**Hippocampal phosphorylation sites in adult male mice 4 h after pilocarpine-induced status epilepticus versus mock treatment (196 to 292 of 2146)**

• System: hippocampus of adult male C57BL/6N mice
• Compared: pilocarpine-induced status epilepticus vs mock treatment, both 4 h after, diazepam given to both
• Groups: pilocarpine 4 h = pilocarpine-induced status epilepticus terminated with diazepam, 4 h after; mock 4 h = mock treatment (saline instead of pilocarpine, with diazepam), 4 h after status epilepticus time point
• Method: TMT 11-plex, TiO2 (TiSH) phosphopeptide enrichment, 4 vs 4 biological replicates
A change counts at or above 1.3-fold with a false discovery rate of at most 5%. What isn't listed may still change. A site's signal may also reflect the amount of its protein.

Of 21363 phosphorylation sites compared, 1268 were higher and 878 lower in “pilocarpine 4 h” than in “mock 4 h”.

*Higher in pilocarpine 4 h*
{"gene": "Sf3b2", "site": "S327", "accession": "Q3UJB0", "protein name": "Splicing factor 3B subunit 2", "factor": "2.7×", "replicates agreeing": "4/4"}
{"gene": "Numa1", "site": "S1974", "accession": "E9Q7G0", "protein name": "Nuclear mitotic apparatus protein 1", "factor": "2.7×", "replicates agreeing": "4/4"}
{"gene": "Jun", "site": "S58", "accession": "P05627", "protein name": "Transcription factor Jun", "factor": "2.7×", "replicates agreeing": "4/4"}
{"gene": "Rbm26", "site": "S621", "accession": "Q6NZN0", "protein name": "RNA-binding protein 26", "factor": "2.7×", "replicates agreeing": "4/4"}
{"gene": "Tle4", "site": "S222", "accession": "Q62441", "protein name": "Transducin-like enhancer protein 4", "factor": "2.6×", "replicates agreeing": "4/4"}
{"gene": "Nfasc", "site": "S1164", "accession": "Q810U3", "protein name": "Neurofascin", "factor": "2.6×", "replicates agreeing": "4/4"}
{"gene": "Smarcc2", "site": "S367", "accession": "Q6PDG5", "protein name": "SWI/SNF complex subunit SMARCC2", "factor": "2.6×", "replicates agreeing": "4/4"}
{"gene": "Fgd4", "site": "S702", "accession": "Q91ZT5", "protein name": "FYVE, RhoGEF and PH domain-containing protein 4", "factor": "2.6×", "replicates agreeing": "4/4"}
{"gene": "Glyr1", "site": "S113", "accession": "Q922P9", "protein name": "Putative oxidoreductase GLYR1", "factor": "2.6×", "replicates agreeing": "4/4"}
{"gene": "Mlc1", "site": "S185", "accession": "Q8VHK5", "protein name": "Membrane protein MLC1", "factor": "2.6×", "replicates agreeing": "4/4"}
{"gene": "Ddx19a", "site": "S85", "accession": "Q61655", "protein name": "ATP-dependent RNA helicase DDX19A", "factor": "2.6×", "replicates agreeing": "4/4"}
{"gene": "Dlgap3", "site": "S410", "accession": "Q6PFD5", "protein name": "Disks large-associated protein 3", "factor": "2.6×", "replicates agreeing": "4/4"}
{"gene": "Rai1", "site": "S1147", "accession": "Q61818", "protein name": "Retinoic acid-induced protein 1", "factor": "2.6×", "replicates agreeing": "4/4"}
{"gene": "Thoc5", "site": "S28", "accession": "Q8BKT7", "protein name": "THO complex subunit 5 homolog", "factor": "2.6×", "replicates agreeing": "4/4"}
{"gene": "H1-0", "site": "S22", "accession": "P10922", "protein name": "Histone H1.0", "factor": "2.5×", "replicates agreeing": "4/4"}
{"gene": "Lmna", "site": "S424", "accession": "P48678", "protein name": "Prelamin-A/C", "factor": "2.5×", "replicates agreeing": "4/4"}
{"gene": "Map1a", "site": "S1898", "accession": "Q9QYR6", "protein name": "Microtubule-associated protein 1A", "factor": "2.5×", "replicates agreeing": "4/4"}
{"gene": "Rabggta", "site": "S10", "accession": "Q9JHK4", "protein name": "Geranylgeranyl transferase type-2 subunit alpha", "factor": "2.5×", "replicates agreeing": "4/4"}
{"gene": "Cenpv", "site": "S6", "accession": "Q9CXS4", "protein name": "Centromere protein V", "factor": "2.5×", "replicates agreeing": "4/4"}
{"gene": "Thoc5", "site": "T30", "accession": "Q8BKT7", "protein name": "THO complex subunit 5 homolog", "factor": "2.5×", "replicates agreeing": "4/4"}
{"gene": "Nup93", "site": "S52", "accession": "Q8BJ71", "protein name": "Nuclear pore complex protein Nup93", "factor": "2.5×", "replicates agreeing": "4/4"}
{"gene": "Ankrd11", "site": "S2354", "accession": "E9Q4F7", "protein name": "Ankyrin repeat domain-containing protein 11", "factor": "2.5×", "replicates agreeing": "4/4"}
{"gene": "Nova2", "site": "T27", "accession": "A0A1W2P872", "protein name": "RNA-binding protein Nova-2", "factor": "2.5×", "replicates agreeing": "4/4"}
{"gene": "Tcf20", "site": "S518", "accession": "Q9EPQ8", "protein name": "Transcription factor 20", "factor": "2.5×", "replicates agreeing": "4/4"}
{"gene": "Phf3", "site": "S813", "accession": "B2RQG2", "protein name": "PHD finger protein 3", "factor": "2.5×", "replicates agreeing": "4/4"}
{"gene": "Slc7a8", "site": "S527", "accession": "Q9QXW9", "protein name": "Large neutral amino acids transporter small subunit 2", "factor": "2.5×", "replicates agreeing": "4/4"}
{"gene": "Mecp2", "site": "S313", "accession": "Q9Z2D6", "protein name": "Methyl-CpG-binding protein 2", "factor": "2.5×", "replicates agreeing": "4/4"}
{"gene": "Chd3", "site": "S1693", "accession": "B1AR17", "protein name": "Chromodomain helicase DNA binding protein 3", "factor": "2.5×", "replicates agreeing": "4/4"}
{"gene": "Slc16a2", "site": "S518", "accession": "O70324", "protein name": "Monocarboxylate transporter 8", "factor": "2.5×", "replicates agreeing": "4/4"}
{"gene": "Pnn", "site": "S96", "accession": "O35691", "protein name": "Pinin", "factor": "2.5×", "replicates agreeing": "4/4"}
{"gene": "Zc3h11a", "site": "S750", "accession": "Q6NZF1", "protein name": "Zinc finger CCCH domain-containing protein 11A", "factor": "2.4×", "replicates agreeing": "4/4"}
{"gene": "Hnrnpc", "site": "S183", "accession": "Q9Z204", "protein name": "Heterogeneous nuclear ribonucleoproteins C1/C2", "factor": "2.4×", "replicates agreeing": "4/4"}
{"gene": "Nolc1", "site": "T600", "accession": "E9Q5C9", "protein name": "Nucleolar and coiled-body phosphoprotein 1", "factor": "2.4×", "replicates agreeing": "4/4"}
{"gene": "Nfil3", "site": "S286", "accession": "O08750", "protein name": "Nuclear factor interleukin-3-regulated protein", "factor": "2.4×", "replicates agreeing": "4/4"}
{"gene": "Prrc2c", "site": "S1051", "accession": "Q3TLH4", "protein name": "Protein PRRC2C", "factor": "2.4×", "replicates agreeing": "4/4"}
{"gene": "Zfp36", "site": "S178", "accession": "P22893", "protein name": "Tristetraprolin", "factor": "2.4×", "replicates agreeing": "4/4"}
{"gene": "Morc3", "site": "S563", "accession": "F7BJB9", "protein name": "MORC family CW-type zinc finger protein 3", "factor": "2.4×", "replicates agreeing": "4/4"}
{"gene": "Prrc2c", "site": "S613", "accession": "Q3TLH4", "protein name": "Protein PRRC2C", "factor": "2.4×", "replicates agreeing": "4/4"}
{"gene": "Ppp3cb", "site": "S472", "accession": "P48453", "protein name": "Serine/threonine-protein phosphatase", "factor": "2.4×", "replicates agreeing": "4/4"}
{"gene": "Osbp2", "site": "S176", "accession": "Q5QNQ6", "protein name": "Oxysterol-binding protein 2", "factor": "2.4×", "replicates agreeing": "4/4"}
{"gene": "Matr3", "site": "Y597", "accession": "Q8K310", "protein name": "Matrin-3", "factor": "2.4×", "replicates agreeing": "4/4"}
{"gene": "Ptpra", "site": "S176", "accession": "P18052", "protein name": "Receptor-type tyrosine-protein phosphatase", "factor": "2.4×", "replicates agreeing": "4/4"}
{"gene": "Senp7", "site": "S12", "accession": "Q8BUH8", "protein name": "Sentrin-specific protease 7", "factor": "2.4×", "replicates agreeing": "4/4"}
{"gene": "Sorbs2", "site": "T454", "accession": "Q3UTJ2", "protein name": "Sorbin and SH3 domain-containing protein 2", "factor": "2.4×", "replicates agreeing": "4/4"}
{"gene": "Tbcb", "site": "S150", "accession": "Q9D1E6", "protein name": "Tubulin-folding cofactor B", "factor": "2.4×", "replicates agreeing": "4/4"}
{"gene": "Ranbp2", "site": "T2341", "accession": "Q9ERU9", "protein name": "E3 SUMO-protein ligase RanBP2", "factor": "2.4×", "replicates agreeing": "4/4"}
{"gene": "Rap1gds1", "site": "S597", "accession": "E9Q912", "protein name": "Rap1 GTPase-GDP dissociation stimulator 1", "factor": "2.4×", "replicates agreeing": "4/4"}
{"gene": "Phf24", "site": "S64", "accession": "Q80TL4", "protein name": "PHD finger protein 24", "factor": "2.4×", "replicates agreeing": "4/4"}

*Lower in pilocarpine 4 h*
{"gene": "Gprin1", "residue": "S576", "protein id": "Q3UNH4", "protein": "G protein-regulated inducer of neurite outgrowth 1", "factor": "1.8×", "replicates agreeing": "4/4"}
{"gene": "Rasgrf1", "residue": "S837", "protein id": "P27671", "protein": "Ras-specific guanine nucleotide-releasing factor 1", "factor": "1.8×", "replicates agreeing": "4/4"}
{"gene": "Eif4g3", "residue": "S1126", "protein id": "Q80XI3", "protein": "Eukaryotic translation initiation factor 4 gamma 3", "factor": "1.8×", "replicates agreeing": "4/4"}
{"gene": "U2surp", "residue": "S202", "protein id": "Q6NV83", "protein": "U2 snRNP-associated SURP motif-containing protein", "factor": "1.8×", "replicates agreeing": "4/4"}
{"gene": "Pkn3", "residue": "Y567 and/or T570", "protein id": "Q8K045", "protein": "Serine/threonine-protein kinase N3", "factor": "1.8×", "replicates agreeing": "4/4"}
{"gene": "Rbmxl1", "residue": "S113", "protein id": "Q91VM5", "protein": "RNA binding motif protein, X-linked-like-1", "factor": "1.8×", "replicates agreeing": "4/4"}
{"gene": "Map9", "residue": "S260", "protein id": "Q3TRR0", "protein": "Microtubule-associated protein 9", "factor": "1.8×", "replicates agreeing": "4/4"}
{"gene": "Palm", "residue": "S268", "protein id": "Q9Z0P4", "protein": "Paralemmin-1", "factor": "1.8×", "replicates agreeing": "4/4"}
{"gene": "Tmpo", "residue": "S155", "protein id": "Q61029-3", "protein": "Lamina-associated polypeptide 2, isoforms beta/delta/epsilon/gamma", "factor": "1.8×", "replicates agreeing": "4/4"}
{"gene": "Map4", "residue": "T759", "protein id": "P27546", "protein": "Microtubule-associated protein 4", "factor": "1.7×", "replicates agreeing": "4/4"}
{"gene": "Cbarp", "residue": "S313", "protein id": "Q66L44", "protein": "Voltage-dependent calcium channel beta subunit-associated regulatory protein", "factor": "1.7×", "replicates agreeing": "4/4"}
{"gene": "Akap5", "residue": "T220", "protein id": "D3YVF0", "protein": "A-kinase anchor protein 5", "factor": "1.7×", "replicates agreeing": "4/4"}
{"gene": "Eif4g1", "residue": "S1146", "protein id": "Q6NZJ6", "protein": "Eukaryotic translation initiation factor 4 gamma 1", "factor": "1.7×", "replicates agreeing": "4/4"}
{"gene": "Dbp", "residue": "S164", "protein id": "Q60925", "protein": "D site-binding protein", "factor": "1.7×", "replicates agreeing": "4/4"}
{"gene": "Evl", "residue": "S150", "protein id": "P70429", "protein": "Ena/VASP-like protein", "factor": "1.7×", "replicates agreeing": "4/4"}
{"gene": "Zc3hc1", "residue": "S409", "protein id": "Q80YV2", "protein": "Nuclear-interacting partner of ALK", "factor": "1.7×", "replicates agreeing": "4/4"}
{"gene": "Xpc", "residue": "S395 and/or S397", "protein id": "P51612", "protein": "DNA repair protein complementing XP-C cells homolog", "factor": "1.7×", "replicates agreeing": "4/4"}
{"gene": "Atf2", "residue": "S44", "protein id": "P16951", "protein": "Cyclic AMP-dependent transcription factor ATF-2", "factor": "1.7×", "replicates agreeing": "4/4"}
{"gene": "Tmsb4x", "residue": "T29", "protein id": "P20065", "protein": "Thymosin beta-4", "factor": "1.7×", "replicates agreeing": "4/4"}
{"gene": "Ubap2l", "residue": "S628", "protein id": "Q80X50", "protein": "Ubiquitin-associated protein 2-like", "factor": "1.7×", "replicates agreeing": "4/4"}
{"gene": "Fgfr3", "residue": "S438", "protein id": "Q61851", "protein": "Fibroblast growth factor receptor 3", "factor": "1.7×", "replicates agreeing": "4/4"}
{"gene": "Ncbp3", "residue": "S441", "protein id": "Q8BZR9", "protein": "Nuclear cap-binding protein subunit 3", "factor": "1.7×", "replicates agreeing": "4/4"}
{"gene": "Grin2a", "residue": "S1416", "protein id": "P35436", "protein": "Glutamate receptor ionotropic, NMDA 2A", "factor": "1.7×", "replicates agreeing": "4/4"}
{"gene": "Syngap1", "residue": "S897", "protein id": "F6SEU4", "protein": "Ras/Rap GTPase-activating protein SynGAP", "factor": "1.7×", "replicates agreeing": "4/4"}
{"gene": "Camkv", "residue": "T449", "protein id": "Q3UHL1", "protein": "CaM kinase-like vesicle-associated protein", "factor": "1.7×", "replicates agreeing": "4/4"}
{"gene": "Lppr4", "residue": "S536", "protein id": "A0A0G2JGY9", "protein": "Lipid phosphate phosphatase-related protein type 4", "factor": "1.7×", "replicates agreeing": "4/4"}
{"gene": "Rbm25", "residue": "S371", "protein id": "B2RY56", "protein": "RNA-binding protein 25", "factor": "1.7×", "replicates agreeing": "4/4"}
{"gene": "Ncoa2", "residue": "S771", "protein id": "Q61026", "protein": "Nuclear receptor coactivator 2", "factor": "1.7×", "replicates agreeing": "4/4"}
{"gene": "Syn2", "residue": "S426", "protein id": "Q64332", "protein": "Synapsin-2", "factor": "1.7×", "replicates agreeing": "4/4"}
{"gene": "Syn2", "residue": "T422", "protein id": "Q64332", "protein": "Synapsin-2", "factor": "1.7×", "replicates agreeing": "4/4"}
{"gene": "Hivep2", "residue": "S2409", "protein id": "Q3UHF7", "protein": "Transcription factor HIVEP2", "factor": "1.7×", "replicates agreeing": "4/4"}
{"gene": "Map1a", "residue": "S2226", "protein id": "Q9QYR6", "protein": "Microtubule-associated protein 1A", "factor": "1.7×", "replicates agreeing": "4/4"}
{"gene": "Cep170", "residue": "T413", "protein id": "Q6A065", "protein": "Centrosomal protein of 170 kDa", "factor": "1.7×", "replicates agreeing": "4/4"}
{"gene": "Rps6ka5", "residue": "T838", "protein id": "Q8C050", "protein": "Ribosomal protein S6 kinase alpha-5", "factor": "1.7×", "replicates agreeing": "4/4"}
{"gene": "Kcnh7", "residue": "S878", "protein id": "Q9ER47", "protein": "Voltage-gated inwardly rectifying potassium channel KCNH7", "factor": "1.7×", "replicates agreeing": "4/4"}
{"gene": "Dcaf8", "residue": "T68", "protein id": "Q8N7N5", "protein": "DDB1- and CUL4-associated factor 8", "factor": "1.7×", "replicates agreeing": "4/4"}
{"gene": "Tcea1", "residue": "S96", "protein id": "P10711", "protein": "Transcription elongation factor A protein 1", "factor": "1.7×", "replicates agreeing": "4/4"}
{"gene": "Dag1", "residue": "T788", "protein id": "Q62165", "protein": "Dystroglycan 1", "factor": "1.7×", "replicates agreeing": "4/4"}
{"gene": "Zranb2", "residue": "S288", "protein id": "Q9R020", "protein": "Zinc finger Ran-binding domain-containing protein 2", "factor": "1.7×", "replicates agreeing": "4/4"}
{"gene": "Bod1l", "residue": "S855", "protein id": "E9Q6J5", "protein": "Biorientation of chromosomes in cell division protein 1-like 1", "factor": "1.7×", "replicates agreeing": "4/4"}
{"gene": "Dpysl5", "residue": "S561", "protein id": "Q9EQF6", "protein": "Dihydropyrimidinase-related protein 5", "factor": "1.7×", "replicates agreeing": "4/4"}
{"gene": "Thrap3", "residue": "S559", "protein id": "Q569Z6", "protein": "Thyroid hormone receptor-associated protein 3", "factor": "1.7×", "replicates agreeing": "4/4"}
{"gene": "Fam219a", "residue": "S70", "protein id": "Q9D772", "protein": "Protein FAM219A", "factor": "1.7×", "replicates agreeing": "4/4"}
{"gene": "Tcea1", "residue": "S81", "protein id": "P10711", "protein": "Transcription elongation factor A protein 1", "factor": "1.7×", "replicates agreeing": "4/4"}
{"gene": "Sympk", "residue": "S1276", "protein id": "Q80X82", "protein": "Symplekin", "factor": "1.7×", "replicates agreeing": "4/4"}
{"gene": "Ppp6r3", "residue": "S622", "protein id": "Q922D4", "protein": "Serine/threonine-protein phosphatase 6 regulatory subunit 3", "factor": "1.7×", "replicates agreeing": "4/4"}
{"gene": "Exosc9", "residue": "S417", "protein id": "Q9JHI7", "protein": "Exosome complex component RRP45", "factor": "1.7×", "replicates agreeing": "4/4"}
{"gene": "Plch2", "residue": "S1021", "protein id": "A2AP18", "protein": "1-phosphatidylinositol 4,5-bisphosphate phosphodiesterase eta-2", "factor": "1.7×", "replicates agreeing": "4/4"}
{"gene": "Add3", "residue": "S479", "protein id": "Q9QYB5", "protein": "Gamma-adducin", "factor": "1.7×", "replicates agreeing": "4/4"}